Title: Peroxidase 22 (PER22), Arabidopsis thaliana

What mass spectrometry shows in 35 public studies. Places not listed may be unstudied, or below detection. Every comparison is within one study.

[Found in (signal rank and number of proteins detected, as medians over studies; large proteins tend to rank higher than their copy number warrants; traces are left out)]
• seed	no. 230 of 7800 (1 study)
• root	no. 230 of 4800 (7 studies, 55 to 1300)
• whole plant	no. 630 of 4800 (4 studies, 550 to 2800)
• seedling	no. 980 of 3800 (17 studies, middle half 480 to 1400)
• dry seed	no. 980 of 2800 (1 study)
• seedling (Arabidopsis thaliana with Actinacidiphila cocklensis)	no. 940 of 2400 (1 study)
• seedling (Arabidopsis thaliana with Actinacidiphila bryophytorum)	no. 950 of 2400 (1 study)
• shoot	no. 2900 of 6000 (3 studies, 1500 to 3000)

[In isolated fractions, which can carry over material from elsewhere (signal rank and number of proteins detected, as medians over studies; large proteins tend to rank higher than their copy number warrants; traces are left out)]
• seed, polysomes	no. 490 of 6400 (1 study)
• seed, monosomes	no. 1300 of 6300 (1 study)
• root, plasma membrane	no. 1300 of 4800 (1 study)

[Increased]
• lhy cca1 mutant vs wild type, both at 15 min twilight [rosettes of Arabidopsis thaliana Col-0 plants grown in 12 h light/12 h dark]: 3.8x (n=4)
• Cvi-0 vs Col-0, imbibed seeds, monosomal fraction [seeds of Arabidopsis thaliana accession Cvi-0 vs seeds of Arabidopsis thaliana accession Col-0]: 3.2x (n=3)
• 12 h white light vs 0 h (etiolated) [whole seedlings of Arabidopsis thaliana Col-0 grown 3 days in the dark]: 1.6x (n=3)
• 24 h white light vs 0 h (etiolated) [whole seedlings of Arabidopsis thaliana Col-0 grown 3 days in the dark]: 3x (n=3)
• 48 h white light vs 0 h (etiolated) [whole seedlings of Arabidopsis thaliana Col-0 grown 3 days in the dark]: 7.3x (n=3)
• 72 h white light vs 0 h (etiolated) [whole seedlings of Arabidopsis thaliana Col-0 grown 3 days in the dark]: 6.3x (n=3)
• 96 h white light vs 0 h (etiolated) [whole seedlings of Arabidopsis thaliana Col-0 grown 3 days in the dark]: 6.3x (n=3)
• bpg2 mutant with heterozygous uS10c deletion vs wild type [3-day-old Arabidopsis thaliana seedlings]: 1.7x (n=3)
• lincomycin vs untreated, in Col-0 [6-day-old Arabidopsis thaliana Col-0 seedlings]: 2.6x (n=3)
• carbon starvation vs control with carbon [Arabidopsis thaliana Col-0 plants]: 2x (n=4)
• carbon starvation vs control with carbon, in atg7 knockout [Arabidopsis thaliana plants]: 1.7x (n=4)
• carbon starvation vs control with carbon, in atg8 nine-gene mutant [Arabidopsis thaliana plants]: 1.6x (n=4)

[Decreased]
• proUBQ10::sfGFP-MfnG (OMY-producing) vs wild type [roots of 14-day-old Arabidopsis thaliana seedlings grown on MS Gelzan plates]: 1.6x (n=3)
• imbibed (48 h) vs after-ripened seeds, monosomal fraction [seeds of Arabidopsis thaliana accession Col-0]: 15x (n=3)
• imbibed (48 h) vs after-ripened seeds, monosomal fraction [seeds of Arabidopsis thaliana accession Cvi-0]: 5x (n=3)
• chs5 mutant vs Col-0 wild type, both mock-inoculated [axenic Arabidopsis thaliana seedlings grown in vitro for 24 days]: 1.6x (n=3)
• var1-1 mutant vs wild type, at 22 °C [whole Arabidopsis thaliana plants]: 1.5x (n=3)
• var1-1 mutant vs wild type, under cold stress at 12 °C [whole Arabidopsis thaliana plants]: 1.6x (n=3)

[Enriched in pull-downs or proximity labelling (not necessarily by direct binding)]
• CASP1-TurboID vs cytosolic TurboID [streptavidin pull-downs from roots of Arabidopsis thaliana seedlings fed biotin]: quantified only in CASP1-TurboID (n=3)
• PAG1 pull-down vs untagged Col-0 control, both without ATP [affinity purifications from Arabidopsis thaliana seedlings]: 3.6x (n=3)
• 3HA-FBW2 pull-down vs Col-0 control [anti-HA immunoprecipitates from Arabidopsis thaliana seedlings]: quantified only in FBW2 bait (n=4)
• 3HA-FBW2 pull-down in ago1-27 mutant vs Col-0 control [anti-HA immunoprecipitates from Arabidopsis thaliana seedlings]: quantified only in FBW2 in ago1-27 (n=4)